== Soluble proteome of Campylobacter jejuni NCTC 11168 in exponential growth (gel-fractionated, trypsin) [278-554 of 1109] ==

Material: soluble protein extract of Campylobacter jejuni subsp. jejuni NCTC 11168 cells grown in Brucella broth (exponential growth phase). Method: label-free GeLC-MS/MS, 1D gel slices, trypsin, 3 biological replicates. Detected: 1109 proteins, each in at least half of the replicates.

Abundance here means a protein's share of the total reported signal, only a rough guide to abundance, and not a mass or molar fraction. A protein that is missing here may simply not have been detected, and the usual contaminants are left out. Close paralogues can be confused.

rank	gene_or_accession	name	abundance (%)	found_in
278	YP_002343877.1	transcriptional regulator	0.063	3/3
279	pyrE	Orotate phosphoribosyltransferase	0.063	3/3
280	clpX	ATP-dependent Clp protease ATP-binding subunit ClpX	0.062	3/3
281	YP_002343706.1	molybdopterin containing oxidoreductase	0.062	3/3
282	frr	Ribosome-recycling factor	0.062	3/3
283	pyrG	CTP synthase	0.062	3/3
284	YP_002344813.1	dTDP-4-dehydrorhamnose 3,5-epimerase	0.061	3/3
285	YP_002344544.1	cytochrome C	0.061	3/3
286	aroB	3-dehydroquinate synthase	0.061	3/3
287	greA	Transcription elongation factor GreA	0.06	3/3
288	rplF	Large ribosomal subunit protein uL6	0.06	3/3
289	pseI	Pseudaminic acid synthase	0.06	3/3
290	YP_002344624.1	HAD-superfamily hydrolase	0.059	3/3
291	YP_002344758.1	nucleotide phosphoribosyltransferase	0.059	3/3
292	YP_002344377.1	amino acid transporter substrate-binding protein	0.058	3/3
293	proA	Gamma-glutamyl phosphate reductase	0.058	3/3
294	YP_002345055.1	50S ribosomal protein L15	0.057	3/3
295	ispG	4-hydroxy-3-methylbut-2-en-1-yl diphosphate synthase (flavodoxin)	0.057	3/3
296	flaB	Flagellin B	0.056	3/3
297	rpsH	Small ribosomal subunit protein uS8	0.056	3/3
298	YP_002344117.1	glutamine synthetase	0.055	3/3
299	hisI	Histidine biosynthesis bifunctional protein HisIE	0.055	3/3
300	YP_002345002.1	ATP-binding protein	0.055	3/3
301	ispDF	Bifunctional enzyme IspD/IspF	0.055	3/3
302	moaA	GTP 3',8-cyclase	0.055	3/3
303	pheT	Phenylalanine--tRNA ligase beta subunit	0.054	3/3
304	proS	Proline--tRNA ligase	0.054	3/3
305	guaA	GMP synthase [glutamine-hydrolyzing]	0.054	3/3
306	YP_002344893.1	carboxynorspermidine/carboxyspermidine decarboxylase	0.054	3/3
307	lysA	Diaminopimelate decarboxylase	0.054	3/3
308	cheY	Chemotaxis protein CheY homolog	0.054	3/3
309	lolA	Outer-membrane lipoprotein carrier protein	0.053	3/3
310	YP_002343696.1	hypothetical protein Cj0254	0.053	3/3
311	nusG	Transcription termination/antitermination protein NusG	0.052	3/3
312	argH	Argininosuccinate lyase	0.052	3/3
313	YP_002343873.1	pyridoxamine 5-phosphate oxidase	0.052	3/3
314	YP_002344134.1	phospho-2-dehydro-3-deoxyheptonate aldolase	0.052	3/3
315	rpsF	Small ribosomal subunit protein bS6	0.052	3/3
316	apt	Adenine phosphoribosyltransferase	0.051	3/3
317	purL	Phosphoribosylformylglycinamidine synthase subunit PurL	0.051	3/3
318	legF	CMP-N,N'-diacetyllegionaminic acid synthase	0.051	3/3
319	YP_002343496.1	ribonucleotide-diphosphate reductase subunit alpha	0.05	3/3
320	clpB	Chaperone protein ClpB	0.05	3/3
321	YP_002344841.1	hypothetical protein Cj1459	0.05	3/3
322	YP_002343545.1	amino acid recemase	0.05	3/3
323	YP_002344790.1	phospho-sugar mutase	0.049	3/3
324	tmk	Thymidylate kinase	0.049	3/3
325	YP_002344312.1	invasion antigen CiaB	0.049	3/3
326	YP_002343609.1	homoserine dehydrogenase	0.049	3/3
327	YP_002343701.1	dihydroorotase	0.048	3/3
328	YP_002344055.1	hydrogenase isoenzymes formation protein	0.047	3/3
329	gyrA	DNA gyrase subunit A	0.046	3/3
330	gmk	Guanylate kinase	0.046	3/3
331	aroA	3-phosphoshikimate 1-carboxyvinyltransferase	0.046	3/3
332	YP_002344894.1	oxidoreductase	0.046	3/3
333	YP_002344982.1	pyridoxamine 5-phosphate oxidase	0.045	3/3
334	rimO	Ribosomal protein uS12 methylthiotransferase RimO	0.045	3/3
335	YP_002344670.1	fibronectin domain-containing lipoprotein	0.045	3/3
336	YP_002344897.1	molybdopterin biosynthesis protein	0.045	3/3
337	panB	3-methyl-2-oxobutanoate hydroxymethyltransferase	0.044	3/3
338	dapB	4-hydroxy-tetrahydrodipicolinate reductase	0.044	3/3
339	YP_002344969.1	imidazole glycerol phosphate synthase subunit HisH	0.044	3/3
340	leuC	3-isopropylmalate dehydratase large subunit	0.044	3/3
341	fabH	Beta-ketoacyl-[acyl-carrier-protein] synthase III	0.044	3/3
342	YP_002344586.1	dihydroorotase	0.044	3/3
343	YP_002344901.1	phosphoribosylformylglycinamidine cyclo-ligase	0.043	3/3
344	mdh	Probable malate dehydrogenase	0.043	3/3
345	lpxD	UDP-3-O-acylglucosamine N-acyltransferase	0.043	3/3
346	hisJ	Probable histidine-binding protein	0.043	3/3
347	rplS	Large ribosomal subunit protein bL19	0.043	3/3
348	YP_002343703.1	SAM-dependent methyltransferase	0.042	3/3
349	YP_002343654.1	amidophosphoribosyltransferase	0.042	3/3
350	dcd	dCTP deaminase	0.042	3/3
351	YP_002344114.1	cell division protein FtsZ	0.042	3/3
352	YP_002344191.1	periplasmic protein	0.041	3/3
353	pgi	Glucose-6-phosphate isomerase	0.041	3/3
354	YP_002343847.1	fumarate reductase iron-sulfur subunit	0.04	3/3
355	YP_002343537.1	oxidoreductase iron-sulfur subunit	0.04	3/3
356	glyQ	Glycine--tRNA ligase alpha subunit	0.04	3/3
357	rpsI	Small ribosomal subunit protein uS9	0.04	3/3
358	prfA	Peptide chain release factor 1	0.04	3/3
359	YP_002344051.1	hypothetical protein Cj0621	0.04	3/3
360	dapF	Diaminopimelate epimerase	0.04	3/3
361	YP_002344812.1	hypothetical protein Cj1429c	0.039	3/3
362	YP_002344860.1	50S ribosomal protein L13	0.039	3/3
363	YP_002344439.1	thiamine biosynthesis protein ThiH	0.039	3/3
364	gmhA2	Phosphoheptose isomerase 2	0.038	3/3
365	rpsM	Small ribosomal subunit protein uS13	0.038	3/3
366	YP_002345012.1	periplasmic protein	0.038	3/3
367	pnp	Polyribonucleotide nucleotidyltransferase	0.038	3/3
368	fliD	Flagellar hook-associated protein 2	0.038	3/3
369	YP_002344692.1	HAD-superfamily hydrolase	0.037	3/3
370	YP_002344558.1	L-lactate dehydrogenase	0.037	3/3
371	rplN	Large ribosomal subunit protein uL14	0.037	3/3
372	accA	Acetyl-coenzyme A carboxylase carboxyl transferase subunit alpha	0.037	3/3
373	YP_002344704.1	imidazole glycerol phosphate synthase subunit HisF	0.037	3/3
374	YP_002344871.1	two-component regulator	0.037	3/3
375	YP_002343525.1	flagellar biosynthesis RNA polymerase sigma factor	0.036	3/3
376	gpsA	Glycerol-3-phosphate dehydrogenase [NAD(P)+]	0.036	3/3
377	YP_002343671.1	protein-L-isoaspartate O-methyltransferase	0.035	3/3
378	msrP	Protein-methionine-sulfoxide reductase catalytic subunit MsrP	0.035	3/3
379	YP_002344297.1	histidine triad (HIT) family protein	0.034	3/3
380	YP_002343894.1	transcription elongation factor NusA	0.034	3/3
381	ssb	Single-stranded DNA-binding protein	0.034	3/3
382	hisS	Histidine--tRNA ligase	0.034	3/3
383	YP_002344024.1	DNA/RNA non-specific endonuclease	0.034	3/3
384	YP_002344995.1	membrane protein	0.033	3/3
385	YP_002343607.1	thioredoxin	0.033	3/3
386	YP_002344908.1	UTP-glucose-1-phosphate uridylyltransferase	0.033	3/3
387	YP_002343936.1	oxidoreductase	0.032	3/3
388	YP_002343897.1	zinc protease-like protein	0.032	3/3
389	purH	Bifunctional purine biosynthesis protein PurH	0.032	3/3
390	YP_002344705.1	imidazole glycerol phosphate synthase subunit HisH	0.032	3/3
391	YP_002343480.1	hypothetical protein Cj0008	0.031	3/3
392	YP_002344782.1	Ni/Fe-hydrogenase small subunit	0.031	3/3
393	thyX	Flavin-dependent thymidylate synthase	0.031	3/3
394	ruvB	Holliday junction branch migration complex subunit RuvB	0.031	3/3
395	YP_002344869.1	cbb3-type cytochrome c oxidase subunit II	0.03	3/3
396	YP_002343972.1	polyprenyl synthetase	0.03	3/3
397	YP_002343697.1	exodeoxyribonuclease	0.03	3/3
398	glmU	Bifunctional protein GlmU	0.029	3/3
399	YP_002343489.1	disulfide bond formation protein	0.029	3/3
400	pseG	UDP-2,4-diacetamido-2,4,6-trideoxy-beta-L-altropyranose hydrolase	0.029	3/3
401	YP_002344721.1	flagellin modification protein A	0.029	3/3
402	YP_002343673.1	nicotinate phosphoribosyltransferase	0.029	3/3
403	YP_002343599.1	endonuclease	0.029	3/3
404	rpsE	Small ribosomal subunit protein uS5	0.029	3/3
405	trpC	Indole-3-glycerol phosphate synthase	0.029	3/3
406	Cj1418c	L-glutamine kinase	0.029	3/3
407	YP_002344347.1	peptidyl-arginine deiminase family protein	0.028	3/3
408	YP_002344809.1	methyltransferase family protein	0.028	3/3
409	rplU	Large ribosomal subunit protein bL21	0.028	2/3
410	YP_002344730.1	hypothetical protein Cj1342c	0.028	3/3
411	YP_002344915.1	allophanate hydrolase subunit 2	0.028	3/3
412	flhF	Flagellar biosynthesis protein FlhF	0.028	3/3
413	ppk	Polyphosphate kinase	0.028	3/3
414	YP_002344575.1	ubiquinol-cytochrome C reductase cytochrome C subunit	0.028	3/3
415	YP_002343753.1	HAD-superfamily hydrolase	0.027	3/3
416	YP_002343754.1	bifunctional chorismate mutase/prephenate dehydratase	0.027	3/3
417	pseF	Pseudaminic acid cytidylyltransferase	0.027	3/3
418	hddA	D-glycero-alpha-D-manno-heptose 7-phosphate kinase	0.027	3/3
419	YP_002344224.1	glutamine-binding protein	0.027	3/3
420	rplR	Large ribosomal subunit protein uL18	0.027	3/3
421	YP_002344833.1		0.027	3/3
422	YP_002345042.1	hypothetical protein Cj1674	0.027	3/3
423	YP_002343843.1	lipoprotein	0.026	3/3
424	acsA	Acetyl-coenzyme A synthetase	0.026	3/3
425	YP_002345081.1	acetyltransferase	0.026	3/3
426	purQ	Phosphoribosylformylglycinamidine synthase subunit PurQ	0.026	3/3
427	YP_002344827.1	capsule polysaccharide ABC transporter substrate-binding protein	0.026	3/3
428	YP_002344445.1	NAD-dependent protein deacetylase	0.026	3/3
429	YP_002344035.1	amidohydrolase	0.026	3/3
430	YP_002343574.1	periplasmic protein	0.026	3/3
431	ligA	DNA ligase	0.025	3/3
432	flaC	Secreted flagellin C	0.025	3/3
433	ftn	Bacterial non-heme ferritin	0.024	3/3
434	YP_002344171.1	arginine decarboxylase	0.024	3/3
435	YP_002344264.1	molybdopterin biosynthesis protein	0.024	3/3
436	YP_002344700.1	hypothetical protein Cj1310c	0.024	3/3
437	YP_002344765.1	ferredoxin	0.024	3/3
438	YP_002344250.1	transglycosylase	0.024	3/3
439	YP_002345038.1	glycoprotein CpgA	0.024	3/3
440	lpxA	Acyl-[acyl-carrier-protein]--UDP-N-acetylglucosamine O-acyltransferase	0.024	3/3
441	YP_002343724.1	chemotaxis protein	0.024	3/3
442	YP_002343850.1	periplasmic protein	0.024	3/3
443	YP_002345076.1	metallo-beta-lactamase family protein	0.024	3/3
444	hipO	Hippurate hydrolase	0.024	3/3
445	YP_002343813.1	periplasmic protein	0.023	3/3
446	YP_002344003.1	GatB/Yqey family protein	0.023	3/3
447	YP_002344693.1	3-oxoacyl-ACP synthase	0.023	3/3
448	parB	Probable chromosome-partitioning protein ParB	0.023	3/3
449	topA	DNA topoisomerase 1	0.023	3/3
450	YP_002344581.1	bipartate energy taxis response protein CetA	0.023	3/3
451	YP_002344971.1	hypothetical protein Cj1602	0.023	3/3
452	YP_002344884.1	two-component response regulator	0.023	3/3
453	rplV	Large ribosomal subunit protein uL22	0.022	3/3
454	rplQ	Large ribosomal subunit protein bL17	0.022	3/3
455	YP_002343680.1	carbonic anhydrase	0.022	3/3
456	metE	5-methyltetrahydropteroyltriglutamate--homocysteine methyltransferase	0.022	3/3
457	rplI	Large ribosomal subunit protein bL9	0.022	3/3
458	rpsJ	Small ribosomal subunit protein uS10	0.022	3/3
459	coaD	Phosphopantetheine adenylyltransferase	0.021	3/3
460	Cj0374	Nucleotide-binding protein Cj0374	0.021	3/3
461	infC	Translation initiation factor IF-3	0.021	3/3
462	YP_002344655.1	hydrogenase maturation protease	0.021	3/3
463	YP_002343881.1	NUDIX hydrolase family protein	0.021	3/3
464	YP_002343653.1	flagellum-specific ATP synthase	0.021	3/3
465	clpP	ATP-dependent Clp protease proteolytic subunit	0.021	3/3
466	murD	UDP-N-acetylmuramoylalanine--D-glutamate ligase	0.02	3/3
467	folD	Bifunctional protein FolD	0.02	3/3
468	YP_002343776.1	DNA polymerase I	0.02	3/3
469	glmM	Phosphoglucosamine mutase	0.02	3/3
470	YP_002344279.1	periplasmic protein	0.02	3/3
471	YP_002344826.1	D-arabinose 5-phosphate isomerase	0.02	3/3
472	YP_002343487.1	hypothetical protein Cj0015c	0.02	3/3
473	YP_002344697.1	amino acid activating protein	0.02	3/3
474	YP_002344562.1	peptidyl-prolyl cis-trans isomerase	0.02	3/3
475	YP_002344561.1	outer membrane protein	0.02	3/3
476	mnmG	tRNA uridine 5-carboxymethylaminomethyl modification enzyme MnmG	0.02	3/3
477	YP_002344955.1	single domain hemoglobin	0.02	3/3
478	YP_002343723.1	phosphoserine phosphatase	0.02	3/3
479	hddC	D-glycero-alpha-D-manno-heptose 1-phosphate guanylyltransferase	0.019	3/3
480	YP_002344719.1	isomerase	0.019	3/3
481	Cj0983	Uncharacterized lipoprotein Cj0983	0.019	3/3
482	YP_002343523.1	flagellar motor switch protein FliY	0.019	3/3
483	YP_002343587.1	acetyl-CoA carboxylase carboxyl transferase subunit beta	0.019	3/3
484	YP_002344626.1	peptidase M23 family protein	0.019	3/3
485	YP_002343713.1	bacterioferritin comigratory protein	0.019	3/3
486	YP_002344457.1	CinA-like protein	0.019	3/3
487	aroQ	3-dehydroquinate dehydratase	0.019	3/3
488	folE	GTP cyclohydrolase 1	0.018	3/3
489	Cj1217c	Purine nucleoside phosphorylase Cj1217c	0.018	3/3
490	YP_002343560.1	ParA family protein	0.018	3/3
491	YP_002344892.1	hypothetical protein Cj1514c	0.017	3/3
492	YP_002344889.1	formate dehydrogenase iron-sulfur subunit	0.017	3/3
493	YP_002344216.1	hydrolase	0.017	3/3
494	YP_002343500.1	single-stranded-DNA-specific exonuclease	0.017	3/3
495	YP_002344620.1	curved-DNA binding protein	0.017	3/3
496	argC	N-acetyl-gamma-glutamyl-phosphate reductase	0.017	3/3
497	YP_002344535.1	UDP-N-acetylglucosamine 2-epimerase	0.017	3/3
498	rplL	Large ribosomal subunit protein bL12	0.017	3/3
499	rpsL	Small ribosomal subunit protein uS12	0.017	3/3
500	trmA	tRNA/tmRNA (uracil-C(5))-methyltransferase	0.017	3/3
501	YP_002343745.1	adenosylmethionine-8-amino-7-oxononanoate aminotransferase	0.017	3/3
502	YP_002344391.1	GTP cyclohydrolase II	0.017	3/3
503	YP_002344978.1	sulfate adenylyltransferase	0.017	3/3
504	YP_002343578.1	hypothetical protein Cj0118	0.016	3/3
505	YP_002345086.1	hypothetical protein Cj1720	0.016	3/3
506	YP_002343589.1	outer membrane protein assembly factor	0.016	3/3
507	YP_002344459.1	nitroreductase	0.016	3/3
508	rpsK	Small ribosomal subunit protein uS11	0.016	3/3
509	YP_002343780.1	excinuclease ABC subunit A	0.016	3/3
510	rplP	Large ribosomal subunit protein uL16	0.016	3/3
511	rpsQ	Small ribosomal subunit protein uS17	0.015	3/3
512	YP_002344348.1	lipoprotein	0.015	3/3
513	fmt	Methionyl-tRNA formyltransferase	0.015	3/3
514	YP_002344794.1	cytochrome P450	0.015	3/3
515	YP_002344525.1	hypothetical protein Cj1132c	0.015	3/3
516	YP_002344604.1	glycolate oxidase subunit D	0.015	3/3
517	YP_002344658.1	Ni/Fe-hydrogenase small subunit	0.015	3/3
518	YP_002344681.1	biotin carboxyl carrier protein of acetyl-CoA carboxylase	0.015	3/3
519	YP_002343987.1	amidohydrolase family protein	0.015	3/3
520	pyrB	Aspartate carbamoyltransferase catalytic subunit	0.015	3/3
521	YP_002343553.1	periplasmic protein	0.014	3/3
522	YP_002345034.1	periplasmic protein	0.014	3/3
523	pyrF	Orotidine 5'-phosphate decarboxylase	0.014	3/3
524	trpA	Tryptophan synthase alpha chain	0.014	3/3
525	YP_002343851.1	oxidoreductase subunit	0.014	3/3
526	YP_002343513.1	flagellar hook assembly protein	0.014	3/3
527	YP_002344409.1	branched-chain amino acid ABC transporter ATP-binding protein	0.014	3/3
528	ispE	4-diphosphocytidyl-2-C-methyl-D-erythritol kinase	0.014	3/3
529	YP_002344427.1	mutlidrug efflux system membrane fusion protein	0.014	3/3
530	YP_002343549.1	lipoprotein	0.014	3/3
531	YP_002344307.1	periplasmic protein	0.013	3/3
532	YP_002343800.1	coproporphyrinogen III oxidase	0.013	3/3
533	der	GTPase Der	0.013	3/3
534	YP_002343842.1	shikimate 5-dehydrogenase	0.013	3/3
535	murI	Glutamate racemase	0.013	3/3
536	YP_002344190.1	nitrate reductase small subunit	0.013	3/3
537	YP_002344004.1	acetolactate synthase 3 catalytic subunit	0.013	3/3
538	hslV	ATP-dependent protease subunit HslV	0.013	3/3
539	thiE	Thiamine-phosphate synthase	0.013	3/3
540	YP_002343805.1	transcriptional regulator CmeR	0.013	3/3
541	YP_002344082.1	aminopeptidase	0.013	3/3
542	dxs	1-deoxy-D-xylulose-5-phosphate synthase	0.013	3/3
543	queC	7-cyano-7-deazaguanine synthase	0.013	3/3
544	murB	UDP-N-acetylenolpyruvoylglucosamine reductase	0.013	3/3
545	trpB	Tryptophan synthase beta chain	0.013	3/3
546	YP_002344798.1	adenylylsulfate kinase	0.012	3/3
547	YP_002344482.1	hypothetical protein Cj1089c	0.012	3/3
548	YP_002344591.1	NLPA family lipoprotein	0.012	3/3
549	YP_002344745.1	cytochrome c nitrite reductase cytochrome c552 subunit	0.012	3/3
550	YP_002343778.1	nucleoside hydrolase	0.012	3/3
551	YP_002344197.1	formyltetrahydrofolate deformylase	0.012	3/3
552	Cj1436c	L-serine phosphate decarboxylase Cj1436c	0.012	3/3
553	uvrB	UvrABC system protein B	0.012	3/3
554	pdxJ	Pyridoxine 5'-phosphate synthase	0.012	3/3